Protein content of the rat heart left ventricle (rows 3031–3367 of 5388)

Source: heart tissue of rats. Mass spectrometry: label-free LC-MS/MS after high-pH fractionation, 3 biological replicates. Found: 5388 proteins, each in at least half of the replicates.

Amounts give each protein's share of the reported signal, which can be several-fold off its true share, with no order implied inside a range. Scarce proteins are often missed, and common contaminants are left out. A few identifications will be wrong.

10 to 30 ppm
gene_name	accession	protein_name
Atp6v1g1	ENSRNOP00000011508	ATPase, H transporting, lysosomal V1 subunit G1
Ciao1	ENSRNOP00000017603	cytosolic iron-sulfur assembly component 1
Cyp4b1	P15129	Cytochrome P450 4B1
Faf2	Q5BK32	FAS-associated factor 2
Hdhd3	ENSRNOP00000020380	haloacid dehalogenase-like hydrolase domain containing 3
Herc2	ENSRNOP00000019245	HECT and RLD domain containing E3 ubiquitin protein ligase 2
Pcnp	Q7TP40	PEST proteolytic signal-containing nuclear protein
Prkcd	ENSRNOP00000025858	protein kinase C, delta
Rnf31	ENSRNOP00000026333	ring finger protein 31
Rprd1b	ENSRNOP00000017265	regulation of nuclear pre-mRNA domain containing 1B

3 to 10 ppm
gene	accession	description
Aamp	ENSRNOP00000019497	angio-associated, migratory cell protein
Abcb1a	ENSRNOP00000011166	ATP-binding cassette, sub-family B (MDR/TAP), member 1A
Abhd12	Q6AYT7	Lysophosphatidylserine lipase ABHD12
Abhd18	ENSRNOP00000059389	hypothetical protein LOC499602
Acin1	ENSRNOP00000018982	apoptotic chromatin condensation inducer 1
Acot1	ENSRNOP00000013729	acyl-CoA thioesterase 1
Adck1	ENSRNOP00000016962	aarF domain containing kinase 1
Adcy6	ENSRNOP00000016624	adenylate cyclase 6
Adissp	Q4KM45	Adipose-secreted signaling protein
Adpgk	ENSRNOP00000013022	ADP-dependent glucokinase
Adprh	Q02589	ADP-ribosylhydrolase ARH1
Adss	ENSRNOP00000005961	adenylosuccinate synthase
Agtpbp1	ENSRNOP00000025382	ATP/GTP binding protein 1
Aldoc	P09117	Fructose-bisphosphate aldolase C
Alox15	Q02759	Polyunsaturated fatty acid lipoxygenase ALOX15
Anapc2	ENSRNOP00000015099	anaphase promoting complex subunit 2
Ankrd28	ENSRNOP00000026680	ankyrin repeat domain 28
Ano6	ENSRNOP00000059010	anoctamin 6
Apbb1	ENSRNOP00000024402	amyloid beta (A4) precursor protein-binding, family B, member 1 (Fe65)
Apon	ENSRNOP00000040341	apolipoprotein N
Appl2	B4F779	DCC-interacting protein 13-beta
Arf6	ENSRNOP00000006355	ADP-ribosylation factor 6
Arfgap1	ENSRNOP00000013900	ADP-ribosylation factor GTPase activating protein 1
Arglu1	Q5BJT0	Arginine and glutamate-rich protein 1
Arhgef15	ENSRNOP00000060721	Rho guanine nucleotide exchange factor (GEF) 15
Arid1a	ENSRNOP00000009173	AT rich interactive domain 1A (SWI-like)
Arl1	ENSRNOP00000007623	ADP-ribosylation factor-like 1
Arl2	ENSRNOP00000028525	ADP-ribosylation factor-like 2
Armc8	ENSRNOP00000019536	armadillo repeat containing 8
Ate1	ENSRNOP00000059441	arginyltransferase 1
Babam1	Q5XIJ6	BRISC and BRCA1-A complex member 1
Bag1	ENSRNOP00000011455	BCL2-associated athanogene
Bles03	Q566Q8	UPF0696 protein C11orf68 homolog
Brk1	ENSRNOP00000013600	BRICK1, SCAR/WAVE actin-nucleating complex subunit
C1H10orf76	ENSRNOP00000051587	similar to 9130011E15Rik protein
C1r	ENSRNOP00000052903	complement component 1, r subcomponent
C6	ENSRNOP00000029891	complement component 6
Camsap1	D3Z8E6	Calmodulin-regulated spectrin-associated protein 1
Capza1	ENSRNOP00000052868	capping protein (actin filament) muscle Z-line, alpha 1
Carm1	Q4AE70	Histone-arginine methyltransferase CARM1
Cbr3	B2GV72	Carbonyl reductase [NADPH] 3
Ccs	ENSRNOP00000065189	copper chaperone for superoxide dismutase
Cd38	Q64244	ADP-ribosyl cyclase/cyclic ADP-ribose hydrolase 1
Cdipt	ENSRNOP00000013691	CDP-diacylglycerol--inositol 3-phosphatidyltransferase
Cdk16	Q63686	Cyclin-dependent kinase 16
Cdk5	ENSRNOP00000011052	cyclin-dependent kinase 5
Cdk5rap3	ENSRNOP00000065240	CDK5 regulatory subunit associated protein 3
Chkb	O54783	Choline/ethanolamine kinase
Chmp3	Q8CGS4	Charged multivesicular body protein 3
Chmp5	Q4QQV8	Charged multivesicular body protein 5
Cirbp	P60825	Cold-inducible RNA-binding protein
Clptm1	ENSRNOP00000024779	cleft lip and palate associated transmembrane protein 1
Cmpk2	ENSRNOP00000043468	cytidine monophosphate (UMP-CMP) kinase 2, mitochondrial
Cog1	ENSRNOP00000003804	component of oligomeric golgi complex 1
Col1a2	ENSRNOP00000016423	collagen, type I, alpha 2
Colgalt1	ENSRNOP00000024866	collagen beta(1-O)galactosyltransferase 1
Corin	ENSRNOP00000061602	corin, serine peptidase
Cox10	ENSRNOP00000029439	similar to COX10 homolog, cytochrome c oxidase assembly protein, heme A: farnesyltransferase
Csnk2a2	ENSRNOP00000016386	casein kinase 2, alpha prime polypeptide
Ctsh	P00786	Pro-cathepsin H
Cux1	ENSRNOP00000001928	cut-like homeobox 1
Dcaf7	ENSRNOP00000061467	DDB1 and CUL4 associated factor 7
Dctn5	ENSRNOP00000024367	dynactin 5 (p25)
Dcun1d2	ENSRNOP00000026370	DCN1, defective in cullin neddylation 1, domain containing 2
Ddc	ENSRNOP00000064520	dopa decarboxylase (aromatic L-amino acid decarboxylase)
Ddx23	ENSRNOP00000052391	DEAD (Asp-Glu-Ala-Asp) box polypeptide 23
Ddx46	ENSRNOP00000030772	DEAD (Asp-Glu-Ala-Asp) box polypeptide 46
Ddx58	ENSRNOP00000057492	DEAD (Asp-Glu-Ala-Asp) box polypeptide 58
Denr	ENSRNOP00000001467	density-regulated protein
Dgkz	O08560	Diacylglycerol kinase zeta
Dhps	Q6AY53	Deoxyhypusine synthase
Dhx30	ENSRNOP00000043896	DEAH (Asp-Glu-Ala-His) box helicase 30
Dis3l2	ENSRNOP00000025779	DIS3-like 3-5 exoribonuclease 2
Dmxl1	ENSRNOP00000033699	Dmx-like 1
Dnajc10	Q498R3	DnaJ homolog subfamily C member 10
Dnm3	Q08877	Dynamin-3
Dock1	ENSRNOP00000051781	dedicator of cyto-kinesis 1
Dpagt1	ENSRNOP00000013134	dolichyl-phosphate (UDP-N-acetylglucosamine) N-acetylglucosaminephosphotransferase 1 (GlcNAc-1-P transferase)
Dpp9	ENSRNOP00000065303	dipeptidyl peptidase 9
Dsc2	ENSRNOP00000058135	desmocollin 2
Dscr3	ENSRNOP00000002284	Down syndrome critical region gene 3
Ece1	ENSRNOP00000062928	endothelin converting enzyme 1
Echdc1	ENSRNOP00000015440	enoyl CoA hydratase domain containing 1
Ednra	ENSRNOP00000054967	endothelin receptor type A
Efnb3	ENSRNOP00000013956	ephrin B3
Efr3a	ENSRNOP00000048877	EFR3 homolog A (S. cerevisiae)
Ehd3	Q8R491	EH domain-containing protein 3
Eif2b1	ENSRNOP00000001373	eukaryotic translation initiation factor 2B, subunit 1 alpha
Elmo1	ENSRNOP00000064837	engulfment and cell motility 1
Emc3	Q5U2V8	ER membrane protein complex subunit 3
Emilin1	ENSRNOP00000010932	elastin microfibril interfacer 1
ENSRNOG00000047711	ENSRNOP00000066394	Low-density lipoprotein receptor-related protein 2
ENSRNOG00000048902	ENSRNOP00000061111	influenza virus NS1A binding protein
Epn2	ENSRNOP00000039386	epsin 2
Eri3	ENSRNOP00000065721	ERI1 exoribonuclease family member 3
Esam	Q6AYD4	Endothelial cell-selective adhesion molecule
Evpl	ENSRNOP00000012373	envoplakin
Fads3	ENSRNOP00000027693	fatty acid desaturase 3
Fam50a	ENSRNOP00000065334	protein FAM50A-like
Fam98c	ENSRNOP00000053799	family with sequence similarity 98, member C
Fkbp9	Q66H94	Peptidyl-prolyl cis-trans isomerase FKBP9
Fmo3	ENSRNOP00000004864	flavin containing monooxygenase 3
Fsd1l	ENSRNOP00000059265	fibronectin type III and SPRY domain containing 1-like
Fxn	ENSRNOP00000020412	frataxin
Gatm	ENSRNOP00000000181	glycine amidinotransferase (L-arginine:glycine amidinotransferase)
Get4	ENSRNOP00000001745	golgi to ER traffic protein 4 homolog (S. cerevisiae)
Gimap9	ENSRNOP00000038150	GTPase, IMAP family member 9
Gipc1	Q9Z254	PDZ domain-containing protein GIPC1
Git2	ENSRNOP00000048331	G protein-coupled receptor kinase interacting ArfGAP 2
Gnal	ENSRNOP00000025172	guanine nucleotide binding protein, alpha stimulating, olfactory type
Gnl1	ENSRNOP00000045697	guanine nucleotide binding protein-like 1
Gosr2	ENSRNOP00000005046	golgi SNAP receptor complex member 2
Gp1ba	ENSRNOP00000053510	glycoprotein Ib (platelet), alpha polypeptide
Gucy1a3	ENSRNOP00000017190	guanylate cyclase 1, soluble, alpha 3
Gucy1b1	P20595	Guanylate cyclase soluble subunit beta-1
Gypc	Q6XFR6	Glycophorin-C
H6pd	ENSRNOP00000023543	hexose-6-phosphate dehydrogenase (glucose 1-dehydrogenase)
Hacd3	ENSRNOP00000045049	hypothetical protein LOC100365676
Hax1	Q7TSE9	HCLS1-associated protein X-1
Hcarg	ENSRNOP00000065036	COMM domain-containing protein 5-like
Hdgfl3	Q923W4	Hepatoma-derived growth factor-related protein 3
Hexa	ENSRNOP00000013747	hexosaminidase A
Hexb	ENSRNOP00000044480	hexosaminidase B
Hmgb3	ENSRNOP00000066102	high mobility group box 3
Hopx	ENSRNOP00000044357	HOP homeobox
Hsbp1	ENSRNOP00000019443	heat shock factor binding protein 1
Hscb	ENSRNOP00000053641	HscB mitochondrial iron-sulfur cluster co-chaperone
Hsd17b11	Q6AYS8	Estradiol 17-beta-dehydrogenase 11
Hspa13	ENSRNOP00000049545	heat shock protein 70 family, member 13
Htt	ENSRNOP00000054971	huntingtin
Inpp4b	Q9QWG5	Type II inositol 3,4-bisphosphate 4-phosphatase
Irf2bp2	ENSRNOP00000066330	interferon regulatory factor 2 binding protein 2
Itpr1	ENSRNOP00000063885	inositol 1,4,5-trisphosphate receptor, type 1
Kcmf1	ENSRNOP00000020671	potassium channel modulatory factor 1
Kif1bp	ENSRNOP00000000444	hypothetical protein LOC606294
Klhl22	ENSRNOP00000063573	kelch-like family member 22
Lage3	ENSRNOP00000053152	L antigen family, member 3
Lcmt1	ENSRNOP00000019640	leucine carboxyl methyltransferase 1
Lipt1	ENSRNOP00000024896	lipoyltransferase 1
Llgl2	ENSRNOP00000006519	lethal giant larvae homolog 2 (Drosophila)
LOC360919	ENSRNOP00000057287	similar to alpha-fetoprotein
Lpgat1	ENSRNOP00000062474	lysophosphatidylglycerol acyltransferase 1
Lrch3	ENSRNOP00000042417	leucine-rich repeats and calponin homology (CH) domain containing 3
Lrrc20	ENSRNOP00000000676	leucine rich repeat containing 20
Lsm3	ENSRNOP00000011557	LSM3 homolog, U6 small nuclear RNA associated (S. cerevisiae)
Luc7l3	ENSRNOP00000003914	LUC7-like 3 (S. cerevisiae)
Lxn	Q64361	Latexin
Lyrm1	ENSRNOP00000035782	LYR motif containing 1
Lzts1	Q8CFC9	Leucine zipper putative tumor suppressor 1
Man2a1	P28494	Alpha-mannosidase 2
Map2k6	ENSRNOP00000006217	mitogen-activated protein kinase kinase 6
Map4k5	ENSRNOP00000006705	mitogen-activated protein kinase kinase kinase kinase 5
Mapk8ip3	ENSRNOP00000039682	mitogen-activated protein kinase 8 interacting protein 3
Mark2	ENSRNOP00000028763	MAP/microtubule affinity-regulating kinase 2
Metap1d	ENSRNOP00000002081	methionyl aminopeptidase type 1D (mitochondrial)
Mpdu1	ENSRNOP00000017201	mannose-P-dolichol utilization defect 1
Mrm2	ENSRNOP00000050915	FtsJ RNA methyltransferase homolog 2 (E. coli)
Mrpl33	ENSRNOP00000033059	mitochondrial ribosomal protein L33
Mrpl54	ENSRNOP00000027737	mitochondrial ribosomal protein L54
Mt-cyb	P00159	Cytochrome b
Mterf2	ENSRNOP00000009135	MTERF domain containing 3
Mvb12b	ENSRNOP00000023172	multivesicular body subunit 12B
Myl9	ENSRNOP00000027445	myosin, light chain 9, regulatory
Myoz2	ENSRNOP00000063607	myozenin 2
Naa35	ENSRNOP00000025096	N(alpha)-acetyltransferase 35, NatC auxiliary subunit
Nde1	ENSRNOP00000000029	nudE neurodevelopment protein 1
Ndrg1	Q6JE36	Protein NDRG1
Nelfb	ENSRNOP00000012978	negative elongation factor complex member B
Nmral1	ENSRNOP00000005109	NmrA-like family domain containing 1
Nop58	Q9QZ86	Nucleolar protein 58
Nsun4	ENSRNOP00000016714	NOP2/Sun domain family, member 4
Nudt12	ENSRNOP00000061974	nudix (nucleoside diphosphate linked moiety X)-type motif 12
Nudt15	ENSRNOP00000034570	nudix (nucleoside diphosphate linked moiety X)-type motif 15
Nudt18	Q641Y7	8-oxo-dGDP phosphatase NUDT18
Nup214	ENSRNOP00000033579	nucleoporin 214
Nup54	P70582	Nuclear pore complex protein Nup54
Nup62	P17955	Nuclear pore glycoprotein p62
Olfml3	ENSRNOP00000026075	olfactomedin-like 3
Osbpl11	ENSRNOP00000002428	oxysterol binding protein-like 11
Osbpl9	ENSRNOP00000063374	oxysterol binding protein-like 9
Oxld1	ENSRNOP00000064002	oxidoreductase-like domain containing 1
Palm2	ENSRNOP00000067929	paralemmin 2
Parl	ENSRNOP00000029124	presenilin associated, rhomboid-like
Pcyox1l	ENSRNOP00000026584	prenylcysteine oxidase 1 like
Pdcl3	ENSRNOP00000017882	phosducin-like 3
Pde12	ENSRNOP00000043554	phosphodiesterase 12
Pdlim4	ENSRNOP00000064261	PDZ and LIM domain 4
Pef1	Q641Z8	Peflin
Pepd	ENSRNOP00000028701	peptidase D
Pex3	ENSRNOP00000021524	peroxisomal biogenesis factor 3
Pgrmc1	P70580	Membrane-associated progesterone receptor component 1
Pitpnm2	ENSRNOP00000041143	phosphatidylinositol transfer protein, membrane-associated 2
Plgrkt	D4ACN8	Plasminogen receptor (KT)
Plpp3	ENSRNOP00000011237	phosphatidic acid phosphatase type 2B
Plscr3	ENSRNOP00000035566	phospholipid scramblase 3
Pml	ENSRNOP00000042091	promyelocytic leukemia
Polr2a	ENSRNOP00000061492	polymerase (RNA) II (DNA directed) polypeptide A
Ppm1l	ENSRNOP00000064781	protein phosphatase, Mg2+/Mn2+ dependent, 1L
Ppp3cb	ENSRNOP00000010476	protein phosphatase 3, catalytic subunit, beta isozyme
Ppp3cc	ENSRNOP00000012993	protein phosphatase 3, catalytic subunit, gamma isoform
Ppt1	ENSRNOP00000017998	palmitoyl-protein thioesterase 1
Prkca	P05696	Protein kinase C alpha type
Prorsd1	ENSRNOP00000005504	prolyl-tRNA synthetase associated domain containing 1
Prpf6	ENSRNOP00000021723	pre-mRNA processing factor 6
Prph	ENSRNOP00000021010	peripherin
Prrc1	ENSRNOP00000022021	proline-rich coiled-coil 1
Prrc2a	ENSRNOP00000001133	proline-rich coiled-coil 2A
Ptpn1	P20417	Tyrosine-protein phosphatase non-receptor type 1
Ptpn12	ENSRNOP00000017907	protein tyrosine phosphatase, non-receptor type 12
Ptrhd1	ENSRNOP00000005402	peptidyl-tRNA hydrolase domain containing 1
Rab22a	ENSRNOP00000061148	RAB22A, member RAS oncogene family
Rab35	ENSRNOP00000029070	RAB35, member RAS oncogene family
Rab4a	P05714	Ras-related protein Rab-4A
Rab9a	Q99P75	Ras-related protein Rab-9A
Rabep2	ENSRNOP00000025043	rabaptin, RAB GTPase binding effector protein 2
Rabggtb	ENSRNOP00000061541	Rab geranylgeranyltransferase, beta subunit
Rabl6	ENSRNOP00000060618	RAB, member RAS oncogene family-like 6
Rad21	ENSRNOP00000006209	RAD21 homolog (S. pombe)
Raf1	ENSRNOP00000013831	v-raf-leukemia viral oncogene 1
Rai14	Q5U312	Ankycorbin
Ralgapb	ENSRNOP00000020556	Ral GTPase activating protein, beta subunit (non-catalytic)
Rb1cc1	ENSRNOP00000060201	RB1-inducible coiled-coil 1
Rbm3	ENSRNOP00000007367	RNA binding motif (RNP1, RRM) protein 3
Rbm5	ENSRNOP00000024529	RNA binding motif protein 5
Rbm8a	Q27W01	RNA-binding protein 8A
Rbms2	ENSRNOP00000043168	RNA binding motif, single stranded interacting protein 2
Rbp1	P02696	Retinol-binding protein 1
Rbpms2	B5DFF2	RNA binding protein, mRNA processing factor 2
Rcc2	ENSRNOP00000008940	regulator of chromosome condensation 2
Rcn3	I6L9G5	Reticulocalbin-3
Rer1	ENSRNOP00000019620	retention in endoplasmic reticulum sorting receptor 1
Rexo2	Q5U1X1	Oligoribonuclease, mitochondrial
Rfk	ENSRNOP00000030927	riboflavin kinase
RGD1307235	ENSRNOP00000020892	similar to RIKEN cDNA 2310035C23
RGD1309258	ENSRNOP00000064140	vacuolar protein sorting-associated protein 37C-like
RGD1309534	ENSRNOP00000014496	similar to RIKEN cDNA 4931406C07
RGD1309995	ENSRNOP00000011326	similar to CG13957-PA
RGD1562987	ENSRNOP00000025198	similar to cDNA sequence BC031181
RGD1563296	ENSRNOP00000011718	component of oligomeric golgi complex 5
Rhoc	ENSRNOP00000017254	ras homolog family member C
Rnf14	ENSRNOP00000064970	ring finger protein 14
Rnf214	ENSRNOP00000023459	
Rnmt	Q5U2U7	mRNA cap guanine-N(7) methyltransferase
Rptor	ENSRNOP00000005337	regulatory associated protein of MTOR, complex 1
RragB	Q63487	Ras-related GTP-binding protein B
S100a9	ENSRNOP00000015351	S100 calcium binding protein A9
Samd9l	ENSRNOP00000013044	sterile alpha motif domain containing 9-like
Sardh	ENSRNOP00000009555	sarcosine dehydrogenase
Sat2	ENSRNOP00000015769	spermidine/spermine N1-acetyltransferase family member 2
Scamp2	ENSRNOP00000059185	secretory carrier membrane protein 2
Sdf4	ENSRNOP00000027215	stromal cell derived factor 4
Sec24a	ENSRNOP00000006356	SEC24 family member A
Serac1	ENSRNOP00000057269	serine active site containing 1
Serpina10	Q62975	Protein Z-dependent protease inhibitor
Sf3a2	Q6AXT8	Splicing factor 3A subunit 2
Sfxn3	ENSRNOP00000021171	sideroflexin 3
Sh3bgrl3	ENSRNOP00000021734	SH3 domain binding glutamate-rich protein like 3
Skiv2l2	ENSRNOP00000057426	superkiller viralicidic activity 2-like 2 (S. cerevisiae)
Slc12a2	ENSRNOP00000021921	solute carrier family 12 (sodium/potassium/chloride transporter), member 2
Slc28a2	ENSRNOP00000034564	solute carrier family 28 (concentrative nucleoside transporter), member 2
Slfn5	ENSRNOP00000068432	schlafen family member 5
Smpd4	ENSRNOP00000047410	sphingomyelin phosphodiesterase 4, neutral membrane
Smyd5	ENSRNOP00000020909	SMYD family member 5
Snap29	ENSRNOP00000002550	synaptosomal-associated protein 29
Sod3	Q08420	Extracellular superoxide dismutase [Cu-Zn]
Sorbs3	ENSRNOP00000012056	sorbin and SH3 domain containing 3
Spns1	Q2YDU8	Protein spinster homolog 1
Srm	ENSRNOP00000067465	spermidine synthase-like
Srsf10	ENSRNOP00000062605	serine/arginine-rich splicing factor 10
Srsf5	ENSRNOP00000007583	serine/arginine-rich splicing factor 5
Ssr4	ENSRNOP00000063309	signal sequence receptor, delta
Stambp	Q8R424	STAM-binding protein
Stat2	ENSRNOP00000046028	signal transducer and activator of transcription 2
Stau2	Q68SB1	Double-stranded RNA-binding protein Staufen homolog 2
Strip1	ENSRNOP00000025036	striatin interacting protein 1
Stx17	Q9Z158	Syntaxin-17
Stx8	ENSRNOP00000005204	syntaxin 8
Sugp2	ENSRNOP00000027457	SURP and G patch domain containing 2
Sult1a1	P17988	Sulfotransferase 1A1
Synj1	Q62910	Synaptojanin-1
Synpo2l	ENSRNOP00000011956	synaptopodin 2-like
Szrd1	Q5XIA2	SUZ RNA-binding domain-containing
Tamm41	D3ZKT0	Phosphatidate cytidylyltransferase, mitochondrial
Tbc1d13	ENSRNOP00000021431	TBC1 domain family, member 13
Tbc1d5	ENSRNOP00000014171	TBC1 domain family, member 5
Tbcc	ENSRNOP00000065504	tubulin folding cofactor C
Tbl2	ENSRNOP00000068316	transducin (beta)-like 2
Thy1	ENSRNOP00000008685	Thy-1 cell surface antigen
Tmem120a	ENSRNOP00000001960	transmembrane protein 120A
Tmem14c	ENSRNOP00000020737	transmembrane protein 14C
Tmem186	Q4KLZ1	Transmembrane protein 186
Tmem201	ENSRNOP00000048083	transmembrane protein 201
Tmem70	ENSRNOP00000008680	transmembrane protein 70
Tns3	ENSRNOP00000012661	tensin 3
Tomm40l	A4F267	Mitochondrial import receptor subunit TOM40B
Tp53bp1	ENSRNOP00000019025	tumor protein p53 binding protein 1
Tp53rk	ENSRNOP00000050360	TP53 regulating kinase
Tpd52	ENSRNOP00000015327	tumor protein D52
Trappc11	ENSRNOP00000018969	trafficking protein particle complex 11
Trappc9	ENSRNOP00000038503	trafficking protein particle complex 9
Trip12	ENSRNOP00000022822	thyroid hormone receptor interactor 12
Trmu	B1WC37	Mitochondrial tRNA-specific 2-thiouridylase 1
Ttc7b	ENSRNOP00000036097	tetratricopeptide repeat domain 7B
Txnip	Q5M7W1	Thioredoxin-interacting protein
Ube2h	ENSRNOP00000064341	ubiquitin-conjugating enzyme E2H
Ube2z	Q3B7D1	Ubiquitin-conjugating enzyme E2 Z
Ube3c	ENSRNOP00000015232	ubiquitin protein ligase E3C
Ube4b	ENSRNOP00000052435	ubiquitination factor E4B
Ubfd1	ENSRNOP00000025072	ubiquitin family domain containing 1
Ubl5	ENSRNOP00000027749	ubiquitin-like 5
Ubxn6	ENSRNOP00000066490	UBX domain protein 6
Uchl1	ENSRNOP00000003248	ubiquitin carboxyl-terminal esterase L1 (ubiquitin thiolesterase)
Uros	ENSRNOP00000024278	uroporphyrinogen III synthase
Vac14	Q80W92	Protein VAC14 homolog
Vamp7	Q9JHW5	Vesicle-associated membrane protein 7
Wdr26	ENSRNOP00000005059	WD repeat domain 26
Wdr48	ENSRNOP00000024172	WD repeat domain 48
Wdr7	Q9ERH3	WD repeat-containing protein 7
Wdr82	ENSRNOP00000064523	WD repeat domain 82
Wdr92	ENSRNOP00000031351	WD repeat domain 92
Wnk2	ENSRNOP00000039118	WNK lysine deficient protein kinase 2
Yes1	ENSRNOP00000053093	Yamaguchi sarcoma viral (v-yes) oncogene homolog 1
Zbtb20	ENSRNOP00000002692	zinc finger and BTB domain containing 20
Zfp292	ENSRNOP00000035972	zinc finger protein 292
Zmpste24	ENSRNOP00000016410	zinc metallopeptidase STE24
Zng1	Q99MB4	Zinc-regulated GTPase metalloprotein activator 1
Zzef1	ENSRNOP00000031588	zinc finger, ZZ-type with EF hand domain 1